## Nucleosome assembly protein (Nap) protein (TGGT1_244110) in Toxoplasma gondii

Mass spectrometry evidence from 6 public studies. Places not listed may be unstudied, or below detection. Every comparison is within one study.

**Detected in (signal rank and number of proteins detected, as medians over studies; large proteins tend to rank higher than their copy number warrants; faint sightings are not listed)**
- tachyzoites  #290 of 4400 (3 studies, 260 to 500)
- cultured cells  #290 of 2600 (1 study)

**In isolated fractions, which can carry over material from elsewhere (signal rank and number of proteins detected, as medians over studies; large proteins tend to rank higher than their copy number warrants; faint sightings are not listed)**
- tachyzoites, secreted proteins  #110 of 610 (1 study)

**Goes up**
- Toxoplasma gondii infection vs uninfected — cultured human cells — quantified only in infected (n=6)